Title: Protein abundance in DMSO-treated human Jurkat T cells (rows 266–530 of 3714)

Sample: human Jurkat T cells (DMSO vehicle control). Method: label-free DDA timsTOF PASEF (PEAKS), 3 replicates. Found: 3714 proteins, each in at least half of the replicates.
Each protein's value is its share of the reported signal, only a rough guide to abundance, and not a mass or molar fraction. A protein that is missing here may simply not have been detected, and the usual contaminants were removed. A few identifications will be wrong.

- TUFM Elongation factor Tu, mitochondrial	860 ppm
- TOP2A DNA topoisomerase 2-alpha	850 ppm
- H2AZ1 Histone H2A.Z	850 ppm
- HNRNPC Heterogeneous nuclear ribonucleoproteins C1/C2	850 ppm
- RPL21 Large ribosomal subunit protein eL21	840 ppm
- RTCB RNA-splicing ligase RtcB homolog	840 ppm
- HADHA Trifunctional enzyme subunit alpha, mitochondrial	840 ppm
- RALY RNA-binding protein Raly	840 ppm
- PCNA Proliferating cell nuclear antigen	830 ppm
- PSMA7 Proteasome subunit alpha type-7	830 ppm
- RARS1 Arginine--tRNA ligase, cytoplasmic	830 ppm
- PSMD11 26S proteasome non-ATPase regulatory subunit 11	830 ppm
- LRRC59 Leucine-rich repeat-containing protein 59	820 ppm
- MAT2A S-adenosylmethionine synthase isoform type-2	820 ppm
- RPS15 Small ribosomal subunit protein uS19	820 ppm
- RPL6 Large ribosomal subunit protein eL6	810 ppm
- CDC37 Hsp90 co-chaperone Cdc37	800 ppm
- HP1BP3 Heterochromatin protein 1-binding protein 3	800 ppm
- HNRNPH1 Heterogeneous nuclear ribonucleoprotein H	800 ppm
- RPLP1 Large ribosomal subunit protein P1	790 ppm
- MACROH2A1 Core histone macro-H2A.1	790 ppm
- PNP Purine nucleoside phosphorylase	790 ppm
- HADH Hydroxyacyl-coenzyme A dehydrogenase, mitochondrial	790 ppm
- EIF3A Eukaryotic translation initiation factor 3 subunit A	790 ppm
- NSUN2 RNA cytosine C(5)-methyltransferase NSUN2	790 ppm
- PFDN5 Prefoldin subunit 5	770 ppm
- TOP1 DNA topoisomerase 1	770 ppm
- MKI67 Proliferation marker protein Ki-67	760 ppm
- NUMA1 Nuclear mitotic apparatus protein 1	760 ppm
- TPR Nucleoprotein TPR	750 ppm
- THOC5 THO complex subunit 5	750 ppm
- PDCD6IP Programmed cell death 6-interacting protein	740 ppm
- FARSA Phenylalanine--tRNA ligase alpha subunit	730 ppm
- BCLAF1 Bcl-2-associated transcription factor 1	730 ppm
- LUC7L2 Putative RNA-binding protein Luc7-like 2	720 ppm
- PSMB1 Proteasome subunit beta type-1	710 ppm
- DDX27 Probable ATP-dependent RNA helicase DDX27	710 ppm
- SLC25A5 ADP/ATP translocase 2	710 ppm
- HNRNPAB Heterogeneous nuclear ribonucleoprotein A/B	710 ppm
- RPL14 Large ribosomal subunit protein eL14	700 ppm
- PPIB Peptidyl-prolyl cis-trans isomerase B	700 ppm
- SUPT16H FACT complex subunit SPT16	690 ppm
- PRPF19 Pre-mRNA-processing factor 19	690 ppm
- RBBP4 Histone-binding protein RBBP4	690 ppm
- SF3B2 Splicing factor 3B subunit 2	690 ppm
- PRDX3 Thioredoxin-dependent peroxide reductase, mitochondrial	690 ppm
- RTRAF RNA transcription, translation and transport factor protein	690 ppm
- FKBP3 Peptidyl-prolyl cis-trans isomerase FKBP3	690 ppm
- ILF3 Interleukin enhancer-binding factor 3	690 ppm
- YWHAB 14-3-3 protein beta/alpha	690 ppm
- YARS1 Tyrosine--tRNA ligase, cytoplasmic	680 ppm
- RPL36 Large ribosomal subunit protein eL36	680 ppm
- EIF4A3 Eukaryotic initiation factor 4A-III	680 ppm
- RPL38 Large ribosomal subunit protein eL38	670 ppm
- ST13 Hsc70-interacting protein	670 ppm
- TALDO1 Transaldolase	670 ppm
- CARHSP1 Calcium-regulated heat-stable protein 1	670 ppm
- ALYREF THO complex subunit 4	670 ppm
- DDX21 Nucleolar RNA helicase 2	670 ppm
- FH Fumarate hydratase, mitochondrial	660 ppm
- HNRNPA0 Heterogeneous nuclear ribonucleoprotein A0	660 ppm
- BOLA2 BolA-like protein 2	660 ppm
- RPL31 Large ribosomal subunit protein eL31	660 ppm
- DNAJA1 DnaJ homolog subfamily A member 1	660 ppm
- AKR1B1 Aldo-keto reductase family 1 member B1	660 ppm
- SEPTIN7 Septin-7	650 ppm
- GMFG Glia maturation factor gamma	650 ppm
- GNB1 Guanine nucleotide-binding protein G(I)/G(S)/G(T) subunit beta-1	650 ppm
- ACTN4 Alpha-actinin-4	640 ppm
- PHPT1 14 kDa phosphohistidine phosphatase	640 ppm
- ABCE1 ATP-binding cassette sub-family E member 1	640 ppm
- MCTS1 Malignant T-cell-amplified sequence 1	640 ppm
- VDAC2 Non-selective voltage-gated ion channel VDAC2	640 ppm
- GRPEL1 GrpE protein homolog 1, mitochondrial	630 ppm
- MCM2 DNA replication licensing factor MCM2	630 ppm
- PSMC3 26S proteasome regulatory subunit 6A	630 ppm
- RPL35A Large ribosomal subunit protein eL33	630 ppm
- MCM7 DNA replication licensing factor MCM7	630 ppm
- RPS27A Ubiquitin-ribosomal protein eS31 fusion protein	630 ppm
- TSN Translin	630 ppm
- RANGAP1 Ran GTPase-activating protein 1	630 ppm
- CNBP CCHC-type zinc finger nucleic acid binding protein	630 ppm
- ACTR3 Actin-related protein 3	630 ppm
- PUF60 Poly(U)-binding-splicing factor PUF60	620 ppm
- CSE1L Exportin-2	620 ppm
- PPP1CA Serine/threonine-protein phosphatase PP1-alpha catalytic subunit	620 ppm
- FUS RNA-binding protein FUS	610 ppm
- TPM3 Tropomyosin alpha-3 chain	610 ppm
- SNRNP70 U1 small nuclear ribonucleoprotein 70 kDa	610 ppm
- PGD 6-phosphogluconate dehydrogenase, decarboxylating	610 ppm
- IQGAP1 Ras GTPase-activating-like protein IQGAP1	610 ppm
- EIF2S3 Eukaryotic translation initiation factor 2 subunit 3	610 ppm
- TPP2 Tripeptidyl-peptidase 2	600 ppm
- DDX6 Probable ATP-dependent RNA helicase DDX6	600 ppm
- SMC4 Structural maintenance of chromosomes protein 4	600 ppm
- PSMA4 Proteasome subunit alpha type-4	600 ppm
- EEF1D Elongation factor 1-delta	590 ppm
- DYNC1H1 Cytoplasmic dynein 1 heavy chain 1	590 ppm
- RPL9 Large ribosomal subunit protein uL6	590 ppm
- API5 Apoptosis inhibitor 5	590 ppm
- ERH Enhancer of rudimentary homolog	590 ppm
- ETF1 Eukaryotic peptide chain release factor subunit 1	580 ppm
- FEN1 Flap endonuclease 1	580 ppm
- UBE2L3 Ubiquitin-conjugating enzyme E2 L3	580 ppm
- DCTN2 Dynactin subunit 2	580 ppm
- SRP9 Signal recognition particle 9 kDa protein	570 ppm
- PSMD12 26S proteasome non-ATPase regulatory subunit 12	570 ppm
- SKP1 S-phase kinase-associated protein 1	570 ppm
- RAB7A Ras-related protein Rab-7a	570 ppm
- EIF3C Eukaryotic translation initiation factor 3 subunit C	570 ppm
- ENO2 Gamma-enolase	570 ppm
- SNRPA1 U2 small nuclear ribonucleoprotein A'	560 ppm
- PFDN6 Prefoldin subunit 6	560 ppm
- RPL23 Large ribosomal subunit protein uL14	560 ppm
- PSMA2 Proteasome subunit alpha type-2	560 ppm
- CDK6 Cyclin-dependent kinase 6	560 ppm
- PFKP ATP-dependent 6-phosphofructokinase, platelet type	560 ppm
- ECHS1 Enoyl-CoA hydratase, mitochondrial	560 ppm
- POLR2H DNA-directed RNA polymerases I, II, and III subunit RPABC3	550 ppm
- EIF5 Eukaryotic translation initiation factor 5	550 ppm
- FASN Fatty acid synthase	550 ppm
- SMC2 Structural maintenance of chromosomes protein 2	540 ppm
- DPYSL2 Dihydropyrimidinase-related protein 2	540 ppm
- CHORDC1 Cysteine and histidine-rich domain-containing protein 1	540 ppm
- GARS1 Glycine--tRNA ligase	530 ppm
- RPS15A Small ribosomal subunit protein uS8	530 ppm
- LAP3 Cytosol aminopeptidase	530 ppm
- SEPTIN9 Septin-9	530 ppm
- SF1 Splicing factor 1	530 ppm
- EIF3I Eukaryotic translation initiation factor 3 subunit I	530 ppm
- SF3A1 Splicing factor 3A subunit 1	530 ppm
- PSAT1 Phosphoserine aminotransferase	530 ppm
- PSMD7 26S proteasome non-ATPase regulatory subunit 7	530 ppm
- DDX17 Probable ATP-dependent RNA helicase DDX17	520 ppm
- DDX39B Spliceosome RNA helicase DDX39B	520 ppm
- DBN1 Drebrin	510 ppm
- ECH1 Delta(3,5)-Delta(2,4)-dienoyl-CoA isomerase, mitochondrial	510 ppm
- TBCB Tubulin-folding cofactor B	510 ppm
- SNRNP200 U5 small nuclear ribonucleoprotein 200 kDa helicase	510 ppm
- PDCD5 Programmed cell death protein 5	500 ppm
- LARS1 Leucine--tRNA ligase, cytoplasmic	500 ppm
- EIF4G2 Eukaryotic translation initiation factor 4 gamma 2	500 ppm
- PSMA1 Proteasome subunit alpha type-1	500 ppm
- SNRPN Small nuclear ribonucleoprotein-associated protein N	500 ppm
- SEPTIN2 Septin-2	500 ppm
- TCERG1 Transcription elongation regulator 1	490 ppm
- RSL1D1 Ribosomal L1 domain-containing protein 1	490 ppm
- RPS4X Small ribosomal subunit protein eS4, X isoform	490 ppm
- NOP58 Nucleolar protein 58	490 ppm
- CTPS1 CTP synthase 1	490 ppm
- PSMA5 Proteasome subunit alpha type-5	490 ppm
- SEPTIN6 Septin-6	490 ppm
- DEK Protein DEK	490 ppm
- VRK1 Serine/threonine-protein kinase VRK1	480 ppm
- CORO1C Coronin-1C	480 ppm
- RPL12 Large ribosomal subunit protein uL11	480 ppm
- MCM5 DNA replication licensing factor MCM5	480 ppm
- FBL rRNA 2'-O-methyltransferase fibrillarin	480 ppm
- PAK2 Serine/threonine-protein kinase PAK 2	480 ppm
- STRAP Serine-threonine kinase receptor-associated protein	470 ppm
- SLC3A2 Amino acid transporter heavy chain SLC3A2	470 ppm
- LRPPRC Leucine-rich PPR motif-containing protein, mitochondrial	470 ppm
- ANP32B Acidic leucine-rich nuclear phosphoprotein 32 family member B	470 ppm
- NOLC1 Nucleolar and coiled-body phosphoprotein 1	470 ppm
- RPL37A Large ribosomal subunit protein eL43	470 ppm
- MTPN Myotrophin	470 ppm
- YBX1 Y-box-binding protein 1	470 ppm
- PABPC1 Polyadenylate-binding protein 1	470 ppm
- WDR12 Ribosome biogenesis protein WDR12	470 ppm
- COPS4 COP9 signalosome complex subunit 4	460 ppm
- TXNRD1 Thioredoxin reductase 1, cytoplasmic	460 ppm
- ADAR Double-stranded RNA-specific adenosine deaminase	460 ppm
- RAC2 Ras-related C3 botulinum toxin substrate 2	460 ppm
- FNBP1 Formin-binding protein 1	460 ppm
- ARPC5 Actin-related protein 2/3 complex subunit 5	460 ppm
- ELAVL1 ELAV-like protein 1	460 ppm
- RPL18A Large ribosomal subunit protein eL20	460 ppm
- PTPRC Receptor-type tyrosine-protein phosphatase C	460 ppm
- BLMH Bleomycin hydrolase	450 ppm
- ACADM Medium-chain specific acyl-CoA dehydrogenase, mitochondrial	450 ppm
- TFRC Transferrin receptor protein 1	450 ppm
- SNU13 NHP2-like protein 1	450 ppm
- H2BC26 Histone H2B type 3-B	450 ppm
- BTF3 Transcription factor BTF3	450 ppm
- LSM5 U6 snRNA-associated Sm-like protein LSm5	450 ppm
- FUBP1 Far upstream element-binding protein 1	450 ppm
- PSME3 Proteasome activator complex subunit 3	440 ppm
- HMGB3 High mobility group protein B3	440 ppm
- ATP5PO ATP synthase peripheral stalk subunit OSCP, mitochondrial	440 ppm
- DLD Dihydrolipoyl dehydrogenase, mitochondrial	440 ppm
- CKAP5 Cytoskeleton-associated protein 5	440 ppm
- NUP50 Nuclear pore complex protein Nup50	440 ppm
- SRP72 Signal recognition particle subunit SRP72	440 ppm
- UFC1 Ubiquitin-fold modifier-conjugating enzyme 1	430 ppm
- NMT1 Glycylpeptide N-tetradecanoyltransferase 1	430 ppm
- SUGT1 Protein SGT1 homolog	430 ppm
- EIF4G1 Eukaryotic translation initiation factor 4 gamma 1	430 ppm
- BUB3 Mitotic checkpoint protein BUB3	430 ppm
- ARPC3 Actin-related protein 2/3 complex subunit 3	430 ppm
- PSMC4 26S proteasome regulatory subunit 6B	430 ppm
- DARS1 Aspartate--tRNA ligase, cytoplasmic	430 ppm
- EIF3H Eukaryotic translation initiation factor 3 subunit H	420 ppm
- MYL12B Myosin regulatory light chain 12B	420 ppm
- EIF5B Eukaryotic translation initiation factor 5B	420 ppm
- LUC7L3 Luc7-like protein 3	420 ppm
- KIF5B Kinesin-1 heavy chain	420 ppm
- HPRT1 Hypoxanthine-guanine phosphoribosyltransferase	420 ppm
- TBCA Tubulin-specific chaperone A	420 ppm
- CNDP2 Cytosolic non-specific dipeptidase	420 ppm
- UPF1 Regulator of nonsense transcripts 1	420 ppm
- PRMT5 Protein arginine N-methyltransferase 5	420 ppm
- CTSD Cathepsin D	420 ppm
- SARNP SAP domain-containing ribonucleoprotein	420 ppm
- ADSS2 Adenylosuccinate synthetase isozyme 2	420 ppm
- DBI Acyl-CoA-binding protein	420 ppm
- UMPS Uridine 5'-monophosphate synthase	420 ppm
- ILF2 Interleukin enhancer-binding factor 2	410 ppm
- SHMT2 Serine hydroxymethyltransferase, mitochondrial	410 ppm
- SMC3 Structural maintenance of chromosomes protein 3	410 ppm
- RFC4 Replication factor C subunit 4	410 ppm
- CAPG Macrophage-capping protein	410 ppm
- DSTN Destrin	410 ppm
- LIG1 DNA ligase 1	410 ppm
- SMARCC1 SWI/SNF complex subunit SMARCC1	410 ppm
- PGM2 Phosphopentomutase	410 ppm
- LSM2 U6 snRNA-associated Sm-like protein LSm2	410 ppm
- TXNDC5 Thioredoxin domain-containing protein 5	410 ppm
- OXCT1 Succinyl-CoA:3-ketoacid coenzyme A transferase 1, mitochondrial	400 ppm
- PFDN2 Prefoldin subunit 2	400 ppm
- OLA1 Obg-like ATPase 1	400 ppm
- CAPZB F-actin-capping protein subunit beta	400 ppm
- RNASEH2B Ribonuclease H2 subunit B	400 ppm
- PSMA3 Proteasome subunit alpha type-3	400 ppm
- RPL24 Large ribosomal subunit protein eL24	400 ppm
- NIT2 Omega-amidase NIT2	400 ppm
- EIF3B Eukaryotic translation initiation factor 3 subunit B	390 ppm
- PFDN1 Prefoldin subunit 1	390 ppm
- PPID Peptidyl-prolyl cis-trans isomerase D	390 ppm
- DDX46 Probable ATP-dependent RNA helicase DDX46	390 ppm
- SF3B5 Splicing factor 3B subunit 5	390 ppm
- RAB11B Ras-related protein Rab-11B	390 ppm
- PCNP PEST proteolytic signal-containing nuclear protein	390 ppm
- TAF15 TATA-binding protein-associated factor 2N	390 ppm
- G3BP1 Ras GTPase-activating protein-binding protein 1	390 ppm
- ELOB Elongin-B	390 ppm
- SAP18 Histone deacetylase complex subunit SAP18	390 ppm
- CAD Multifunctional protein CAD	390 ppm
- PRPF8 Pre-mRNA-processing-splicing factor 8	390 ppm
- SRSF1 Serine/arginine-rich splicing factor 1	390 ppm
- EDF1 Endothelial differentiation-related factor 1	380 ppm
- PNN Pinin	380 ppm
- ILKAP Integrin-linked kinase-associated serine/threonine phosphatase 2C	380 ppm
- YWHAH 14-3-3 protein eta	380 ppm
- VAT1 Synaptic vesicle membrane protein VAT-1 homolog	380 ppm
- CS Citrate synthase, mitochondrial	380 ppm
- PSMD1 26S proteasome non-ATPase regulatory subunit 1	380 ppm
- KPNA2 Importin subunit alpha-1	380 ppm
- EIF2S2 Eukaryotic translation initiation factor 2 subunit 2	370 ppm
- ACP1 Low molecular weight phosphotyrosine protein phosphatase	370 ppm
- ACIN1 Apoptotic chromatin condensation inducer in the nucleus	370 ppm
- RUVBL1 RuvB-like 1	370 ppm
- BPNT1 3'(2'),5'-bisphosphate nucleotidase 1	370 ppm
- DNMT1 DNA (cytosine-5)-methyltransferase 1	370 ppm
- ACAT2 Acetyl-CoA acetyltransferase, cytosolic	370 ppm
- NPLOC4 Nuclear protein localization protein 4 homolog	370 ppm